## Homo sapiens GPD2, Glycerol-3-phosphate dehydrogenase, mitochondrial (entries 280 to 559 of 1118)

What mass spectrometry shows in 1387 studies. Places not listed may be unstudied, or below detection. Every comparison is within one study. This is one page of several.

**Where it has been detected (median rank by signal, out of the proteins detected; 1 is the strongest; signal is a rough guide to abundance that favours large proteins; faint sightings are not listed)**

- pancreatic cancer cells | no. 940 of 6300 (3 studies, 290 to 3500)
- A-498 cells | no. 860 of 5300 (2 studies, 680 to 1000)
- brainstem | no. 750 of 4000 (1 study)
- olfactory bulb | no. 650 of 3000 (2 studies, 430 to 880)
- Flp-In T-REx 293 cells | no. 1100 of 8300 (1 study)
- small airway | no. 610 of 2600 (1 study)
- blood neutrophils | no. 700 of 3500 (10 studies, middle half 570 to 900)
- colorectal tumor | no. 760 of 4000 (5 studies, 650 to 1300)
- HPNE cells | no. 840 of 4900 (1 study)
- HGEK-16 gingival keratinocytes (Homo sapiens with Aggregatibacter aphrophilus) | no. 690 of 3300 (1 study)
- Hs 578T cells | no. 900 of 5600 (2 studies, 360 to 1400)
- transplanted colon organoids | no. 820 of 4700 (1 study)
- synovial membrane | no. 1000 of 7000 (1 study)
- U2OS cells | no. 840 of 4800 (20 studies, middle half 610 to 1100)
- kidney tubulointerstitium | no. 1000 of 6800 (1 study)
- mature monocyte-derived dendritic cells (Homo sapiens with human herpesvirus 2) | no. 750 of 3800 (1 study)
- endothelial cells | no. 800 of 4300 (1 study)
- AsPC-1 cells | no. 770 of 4000 (3 studies, 310 to 1400)
- kidney tubular epithelial cells | no. 1200 of 9200 (1 study)
- LNCaP AI cells | no. 1000 of 6700 (1 study)
- KM12 cells | no. 910 of 5500 (2 studies, 470 to 1300)
- NB1 cells | no. 1100 of 8300 (2 studies, 940 to 1300)
- RPE1 cells | no. 760 of 3800 (4 studies, 550 to 1200)
- lymphoblastoid cells | no. 740 of 3600 (2 studies, 740 to 750)
- induced neurons | no. 950 of 5900 (5 studies, 850 to 1200)
- liver sinusoidal endothelial cells | no. 1000 of 6800 (1 study)
- LM2 cells | no. 1100 of 7400 (1 study)
- A375 cells | no. 950 of 5800 (15 studies, middle half 840 to 1200)
- hepatocyte-like cells | no. 720 of 3300 (1 study)
- bronchial epithelial cells (Homo sapiens with Severe acute respiratory syndrome-related coronavirus) | no. 920 of 5400 (1 study)
- triple-negative breast cancer cells | no. 600 of 2300 (1 study)
- MDA-MB-468 cells | no. 940 of 5600 (5 studies, 400 to 1100)
- MCF10A cells | no. 740 of 3400 (11 studies, middle half 660 to 890)
- SD-1 cells | no. 960 of 5700 (1 study)
- iPSC-derived neurons | no. 1000 of 6800 (6 studies, 780 to 1700)
- A431/CCKBR cells | no. 760 of 3500 (1 study)
- MDA-MB-231 cells | no. 840 of 4300 (36 studies, middle half 610 to 1300)
- chronic lymphocytic leukemia cells | no. 790 of 3800 (3 studies, 760 to 1300)
- BT12 cells | no. 620 of 2400 (1 study)
- HFFF2 cells | no. 1100 of 6700 (1 study)
- induced hepatocytes | no. 990 of 5900 (1 study)
- BPH1 cells | no. 510 of 1600 (1 study)
- lung adenocarcinoma cells | no. 1100 of 7100 (2 studies, 540 to 1600)
- hepatic stellate cells | no. 1000 of 6400 (1 study)
- leukemic stem/progenitor cells | no. 1100 of 7800 (1 study)
- MRC-5 cells (Homo sapiens with Simian adenovirus Y25 with Severe acute respiratory syndrome coronavirus 2) | no. 1000 of 5900 (1 study)
- KBM-7 cells | no. 1100 of 7500 (1 study)
- Tig120 fibroblasts | no. 760 of 3500 (1 study)
- differentiated neural progenitor cells | no. 1000 of 5900 (1 study)
- HCC1937 cells | no. 830 of 4100 (1 study)
- white matter | no. 720 of 3100 (4 studies, 340 to 1200)
- cancer-associated fibroblasts | no. 1100 of 6700 (2 studies, 710 to 1400)
- HaCaT cells (Homo sapiens with Human alphaherpesvirus 1) | no. 990 of 5800 (1 study)
- HMC3 cells | no. 1200 of 8100 (2 studies, 1100 to 1300)
- pericytes (Homo sapiens with Severe acute respiratory syndrome coronavirus 2) | no. 1100 of 6500 (1 study)
- podocytes | no. 700 of 2900 (1 study)
- NIH:OVCAR-3 cells | no. 920 of 4900 (1 study)
- monocyte-derived mature dendritic cells (Homo sapiens with Human alphaherpesvirus 2) | no. 820 of 3900 (1 study)
- Huh7 cells | no. 1100 of 7000 (12 studies, middle half 850 to 1300)
- HT-29 cells | no. 1100 of 7100 (6 studies, 440 to 1400)
- LN-229 cells | no. 580 of 2000 (2 studies, 540 to 620)
- LPS141 cells | no. 1100 of 6600 (1 study)
- A549 cells | no. 1000 of 6300 (28 studies, middle half 770 to 1300)
- adipose tissue mast cells | no. 720 of 3000 (1 study)
- jejunal enterocytes | no. 1000 of 6200 (1 study)
- pancreatic stellate cells | no. 860 of 4200 (1 study)
- PSN1 cells | no. 1300 of 8900 (1 study)
- VCaP cells | no. 1100 of 6300 (2 studies, 760 to 1400)
- skin tumor | no. 1100 of 6500 (1 study)
- H1299 cells | no. 1100 of 7300 (3 studies, 730 to 1200)
- Huh1 cells | no. 1000 of 5900 (2 studies, 610 to 1400)
- EGI-1 cells | no. 1000 of 5800 (1 study)
- A549 cells (Homo sapiens with Influenza A virus) | no. 1100 of 7100 (4 studies, 380 to 1500)
- right atrium | no. 970 of 5200 (2 studies, 940 to 1000)
- CuFi-5 cells | no. 810 of 3700 (1 study)
- ileum | no. 800 of 3500 (1 study)
- KM12SM cells | no. 1100 of 6700 (1 study)
- HGEK-16 gingival keratinocytes | no. 750 of 3100 (1 study)
- thrombus | no. 570 of 1800 (2 studies, 180 to 960)
- low-grade serous ovarian cancer cells | no. 790 of 3400 (1 study)
- LS174T cells | no. 930 of 4700 (2 studies, 880 to 980)
- cartilage chondrocytes | no. 760 of 3100 (1 study)
- placental villi (Homo sapiens with Zika virus) | no. 770 of 3200 (1 study)
- red blood cells | no. 310 of 520 (2 studies, 240 to 380)
- JHOC-5 cells | no. 1100 of 6900 (2 studies, 1000 to 1200)
- meibomian gland carcinoma cells | no. 840 of 3800 (1 study)
- PL-21 cells | no. 1000 of 5700 (1 study)
- RMG-1 cells | no. 690 of 2500 (1 study)
- CD4+CCR6+ T cells | no. 960 of 5000 (1 study)
- placental villi | no. 780 of 3200 (1 study)
- pancreas | no. 910 of 4400 (4 studies, 760 to 1100)
- MO3.13 cells | no. 590 of 1800 (4 studies, 500 to 690)
- embryonic stem cells | no. 1200 of 7100 (6 studies, 720 to 2000)
- Hs 766T cells | no. 720 of 2700 (1 study)
- monocyte-derived mature dendritic cells (Homo sapiens with Human alphaherpesvirus 1) | no. 860 of 3900 (1 study)
- pancreatic β-like cell spheroids | no. 670 of 2400 (1 study)
- ERα-CALUX cells | no. 950 of 4700 (1 study)
- prostate tumor orthograft (Homo sapiens with Mus musculus) | no. 750 of 3000 (1 study)
- T24 cells | no. 1000 of 5700 (3 studies, 840 to 1300)
- MelJuSo cells | no. 990 of 5000 (2 studies, 930 to 1000)
- AC16 cells (Homo sapiens with Severe acute respiratory syndrome coronavirus 2) | no. 920 of 4400 (1 study)
- oocytes | no. 610 of 1900 (1 study)
- urinary bladder | no. 770 of 3100 (2 studies, 650 to 900)
- SK-BR-3 cells | no. 1000 of 5600 (3 studies, 410 to 3800)
- keratinocytes | no. 900 of 4100 (6 studies, 280 to 1300)
- HaCaT cells | no. 700 of 2500 (9 studies, middle half 540 to 770)
- CD34+ hematopoietic stem/progenitor cells | no. 1200 of 7000 (1 study)
- epithelium overlying fibroblastic foci | no. 710 of 2500 (1 study)
- OV81.2 cells | no. 1200 of 7200 (1 study)
- iPSC-derived astrocytes | no. 1200 of 6800 (4 studies, 530 to 2600)
- NALM-6 cells | no. 1300 of 8100 (1 study)
- germinal vesicle oocytes | no. 1100 of 6000 (1 study)
- THP-1 cells | no. 950 of 4400 (19 studies, middle half 630 to 1400)
- CD34+ bone marrow cells | no. 920 of 4100 (1 study)
- vertebra | no. 1100 of 5700 (1 study)
- sputum | no. 670 of 2200 (2 studies, 480 to 870)
- neutrophils | no. 800 of 3100 (4 studies, 280 to 950)
- hepatic progenitor cells | no. 840 of 3400 (1 study)
- iPSC-derived retinal pigment epithelium | no. 1300 of 7600 (1 study)
- blood | no. 840 of 3400 (1 study)
- epidermis | no. 690 of 2300 (3 studies, 330 to 1200)
- JSQ-3 cells | no. 830 of 3300 (1 study)
- epidermal keratinocytes | no. 790 of 2900 (3 studies, 400 to 1100)
- thoracic aorta | no. 1200 of 6800 (1 study)
- H292 cells | no. 600 of 1700 (1 study)
- stem cell-derived cardiomyocyte aggregates | no. 920 of 4000 (1 study)
- THP-1 macrophages | no. 1000 of 4800 (8 studies, middle half 870 to 1200)
- pancreatic tumor | no. 1000 of 5100 (4 studies, 660 to 1300)
- HAP1 cells | no. 1200 of 7000 (12 studies, middle half 990 to 1900)
- liver metastasis | no. 1200 of 7000 (1 study)
- naive pluripotent stem cells | no. 970 of 4300 (1 study)
- DAOY cells | no. 1100 of 5900 (2 studies, 970 to 1300)
- HD-MB03 cells | no. 980 of 4300 (2 studies, 870 to 1100)
- mature monocyte-derived dendritic cells (Homo sapiens with human herpesvirus 1) | no. 920 of 3800 (1 study)
- CD8+ T cells | no. 810 of 2900 (1 study)
- skin mast cells | no. 810 of 2900 (1 study)
- MRC-5 cells | no. 1000 of 4700 (2 studies, 920 to 1100)
- KM12C cells | no. 1200 of 6800 (1 study)
- HPAC cells | no. 740 of 2400 (3 studies, 640 to 1100)
- ARPE-19 cells | no. 1200 of 6600 (2 studies, 750 to 1700)
- dorsolateral prefrontal cortex | no. 810 of 2800 (1 study)
- NCI-H1975 cells | no. 1100 of 5500 (2 studies, 560 to 1700)
- dermal microvascular endothelial cells | no. 1200 of 6700 (2 studies, 1100 to 1400)
- neural stem cells | no. 1400 of 8400 (2 studies, 650 to 2100)
- BLM cells | no. 1300 of 7700 (1 study)
- HSC-6 cells | no. 870 of 3200 (1 study)
- exocrine pancreas parenchyma | no. 760 of 2500 (1 study)
- SCC-25 cells | no. 870 of 3300 (1 study)
- intervertebral disc (Homo sapiens with Mycobacterium tuberculosis) | no. 570 of 1400 (1 study)
- esophagus | no. 810 of 2800 (6 studies, 320 to 1400)
- AC16 cells | no. 1200 of 6500 (2 studies, 1100 to 1400)
- LNCaP cells | no. 1100 of 5000 (8 studies, middle half 650 to 1300)
- skeletal muscle | no. 710 of 2100 (16 studies, middle half 550 to 920)
- SK-N-SH cells | no. 890 of 3300 (1 study)
- CaOV3 cells | no. 1100 of 5000 (1 study)
- brain microvascular endothelial cells | no. 1100 of 4900 (5 studies, 880 to 2000)
- colon | no. 1000 of 4300 (9 studies, middle half 930 to 1300)
- A549-ACE2 cells | no. 1200 of 5700 (3 studies, 700 to 1900)
- pelvis | no. 1200 of 5400 (1 study)
- soleus muscle | no. 1100 of 4700 (2 studies, 690 to 1500)
- tumor-associated macrophages | no. 1100 of 4700 (2 studies, 580 to 1600)
- skull | no. 1000 of 4200 (2 studies, 910 to 1100)
- 293T cells | no. 1200 of 5400 (2 studies, 920 to 1400)
- SUIT-2.028 cells | no. 660 of 1700 (1 study)
- MIA PaCa-2 cells | no. 1200 of 5600 (10 studies, middle half 1000 to 1400)
- bone marrow mesenchymal stromal cells | no. 1100 of 4800 (2 studies, 960 to 1200)
- motor cortex | no. 880 of 3000 (1 study)
- dermal fibroblasts | no. 1200 of 5700 (9 studies, middle half 990 to 1500)
- SNU-423 cells | no. 1300 of 6600 (1 study)
- hCMEC/D3 cells | no. 1200 of 5500 (2 studies, 430 to 1900)
- SiHa cells (Homo sapiens with Human papillomavirus type 16) | no. 1000 of 3900 (1 study)
- GSC456 glioblastoma stem cells | no. 1300 of 7000 (1 study)
- mobilized peripheral blood CD34+ cells | no. 1500 of 8300 (1 study)
- internal thoracic artery endothelial cells | no. 880 of 3000 (1 study)
- 22Rv1 cells | no. 1200 of 6000 (5 studies, 1100 to 2100)
- SCC61 cells | no. 930 of 3300 (1 study)
- QH cells | no. 970 of 3500 (1 study)
- visceral adipose tissue | no. 790 of 2400 (2 studies, 750 to 840)
- adipose-derived stem cells | no. 910 of 3100 (1 study)
- A549-ACE2 cells (Homo sapiens with Severe acute respiratory syndrome-related coronavirus) | no. 1200 of 5700 (1 study)
- LM3 cells | no. 1200 of 5300 (1 study)
- HK-2 cells | no. 1100 of 4600 (2 studies, 1000 to 1200)
- epithelial cells | no. 880 of 2900 (1 study)
- EBC-1 cells | no. 1200 of 5000 (2 studies, 1100 to 1200)
- adrenal gland | no. 1300 of 6300 (3 studies, 1200 to 1300)
- OMM2.5 cells | no. 960 of 3400 (1 study)
- retinal pigment epithelium | no. 1400 of 7100 (1 study)
- SK-N-SH cells (Homo sapiens with West Nile virus) | no. 940 of 3200 (1 study)
- left atrium | no. 1200 of 5300 (1 study)
- trophectoderm-like cells | no. 1600 of 8600 (1 study)
- sonicate fluid | no. 880 of 2700 (1 study)
- SUM159PT cells | no. 1300 of 5600 (3 studies, 1200 to 3200)
- HK-2 cells (Homo sapiens with Severe acute respiratory syndrome coronavirus 2) | no. 1100 of 4300 (1 study)
- OVSAHO cells | no. 1200 of 5000 (1 study)
- SIG-M5 cells | no. 1300 of 5800 (1 study)
- alveolar type 2 epithelial cells | no. 860 of 2600 (1 study)
- esophageal epithelium | no. 850 of 2500 (1 study)
- olfactory neuroepithelial cells | no. 920 of 2900 (1 study)
- cancer cell lines | no. 1400 of 6900 (2 studies, 940 to 1900)
- KGN cells | no. 1100 of 4100 (3 studies, 690 to 1400)
- bone marrow plasma cells | no. 1200 of 4900 (2 studies, 530 to 1900)
- olfactory mucosa | no. 980 of 3300 (1 study)
- placenta | no. 770 of 2000 (2 studies, 670 to 860)
- monocyte-derived mature dendritic cells | no. 1100 of 3900 (1 study)
- bone marrow | no. 1100 of 3800 (2 studies, 880 to 1200)
- foreskin fibroblasts | no. 940 of 3000 (3 studies, 900 to 1500)
- gingiva | no. 660 of 1400 (1 study)
- A549-ACE2 cells (Homo sapiens with Severe acute respiratory syndrome coronavirus 2) | no. 1300 of 5700 (3 studies, 760 to 1900)
- H1688 cells | no. 810 of 2200 (1 study)
- glioblastoma tumor | no. 980 of 3100 (1 study)
- Kasumi-1 cells | no. 1300 of 5900 (1 study)
- SK-N-SH cells (Homo sapiens with Japanese encephalitis virus) | no. 980 of 3200 (1 study)
- MKN cells | no. 820 of 2200 (1 study)
- ES-2 cells | no. 1200 of 4800 (1 study)
- skin fibroblasts | no. 1100 of 4100 (9 studies, middle half 720 to 1900)
- AML cells | no. 1300 of 5800 (4 studies, 710 to 3700)
- NCM460 cells | no. 640 of 1300 (1 study)
- skin organoid epidermis | no. 1500 of 7100 (1 study)
- GAMG cells | no. 1500 of 7000 (2 studies, 1300 to 1700)
- jejunal mucosa | no. 1400 of 6400 (1 study)
- neural progenitor cells | no. 1300 of 5700 (3 studies, 400 to 1700)
- PC-3 and PC-3M cells | no. 910 of 2600 (1 study)
- RT-112 cells | no. 900 of 2600 (2 studies, 130 to 1700)
- SW620 cells | no. 1400 of 6500 (5 studies, 540 to 1700)
- OCI cells | no. 960 of 2900 (1 study)
- Mono-Mac-6 cells | no. 1400 of 6000 (1 study)
- SEM cells | no. 1600 of 8100 (1 study)
- Capan-2 cells | no. 890 of 2400 (3 studies, 820 to 1100)
- intermediate monocytes | no. 1200 of 4100 (1 study)
- breast | no. 930 of 2600 (5 studies, 700 to 1200)
- type 1 skeletal muscle fibers | no. 790 of 1900 (1 study)
- NUGC cells | no. 860 of 2200 (1 study)
- bone marrow stromal cells | no. 970 of 2800 (2 studies, 800 to 1100)
- aortic smooth muscle cells | no. 1300 of 5300 (1 study)
- cardiac microtissue | no. 1100 of 3300 (1 study)
- kidney | no. 1200 of 3900 (5 studies, 710 to 2700)
- iPS cells | no. 1100 of 3400 (5 studies, 830 to 1300)
- lymph node | no. 820 of 2000 (1 study)
- carotid atherosclerotic plaque | no. 1200 of 4400 (1 study)
- MFM223 and MDA-MB-231 cells | no. 1500 of 6900 (1 study)
- A549 cells (Homo sapiens with Influenza B virus) | no. 1400 of 5300 (1 study)
- choroid plexus organoids | no. 1500 of 6300 (1 study)
- B cells | no. 1300 of 4900 (2 studies)
- skin-derived mast cells | no. 1200 of 4100 (1 study)
- induced pluripotent stem cells | no. 1600 of 7200 (19 studies, middle half 1200 to 1700)
- SK-MEL-2 cells | no. 1500 of 6600 (1 study)
- LUHMES cells | no. 1300 of 4700 (2 studies, 1200 to 1300)
- BEAS-2B cells | no. 930 of 2500 (3 studies, 550 to 1700)
- brain organoids (Homo sapiens with Oropouche virus) | no. 1400 of 5200 (1 study)
- mature monocyte-derived dendritic cells | no. 1200 of 3800 (1 study)
- HEK293 cells | no. 1400 of 6000 (44 studies, middle half 950 to 2000)
- SW48 cells | no. 1100 of 3400 (1 study)
- H460 cells | no. 1300 of 4800 (2 studies, 600 to 2000)
- vertebra bone marrow | no. 1400 of 5400 (1 study)
- Caki-2 cells | no. 1100 of 3300 (1 study)
- vertebral bone marrow | no. 520 of 760 (1 study)
- kidney cortex | no. 1300 of 4600 (2 studies, 1100 to 1500)
- lentoid bodies | no. 1800 of 8700 (1 study)
- breast lobules | no. 570 of 900 (1 study)
- A549 cells (Homo sapiens with Severe acute respiratory syndrome coronavirus 2) | no. 1200 of 4100 (4 studies, 980 to 1900)
- HPDE cells | no. 950 of 2500 (1 study)
- prostate | no. 960 of 2500 (3 studies, 590 to 1200)
- A2780 cells | no. 1500 of 6100 (4 studies, 1300 to 1600)
- meningioma | no. 880 of 2100 (1 study)
- small intestine epithelium | no. 570 of 890 (1 study)
- WI-38 cells | no. 960 of 2500 (1 study)
- iPSC-derived cardiomyocytes | no. 1300 of 4600 (8 studies, middle half 1000 to 1600)
- IMR-90 cells | no. 1700 of 7500 (1 study)
- aortic endothelial cells | no. 1500 of 6100 (2 studies, 900 to 2100)
- ACHN cells | no. 1100 of 3400 (1 study)
- bone marrow leukemic blasts | no. 900 of 2200 (1 study)
- amniotic fluid cells | no. 1000 of 2700 (1 study)
- DU145 cells | no. 1500 of 6200 (2 studies, 1400 to 1700)
- gingival crevicular fluid (Homo sapiens with microbial community) | no. 960 of 2500 (1 study)
- T-REx-293 cells | no. 1600 of 7100 (2 studies, 1200 to 2000)
- pluripotent stem cells | no. 1500 of 5600 (1 study)
- iPSC-derived dopaminergic neurons | no. 1800 of 8800 (1 study)
- dermal lymphatic endothelial cells | no. 1300 of 4600 (1 study)
- HUVEC | no. 1600 of 6500 (5 studies, 1500 to 2000)
- cerebral organoids | no. 1400 of 5400 (7 studies, 590 to 1700)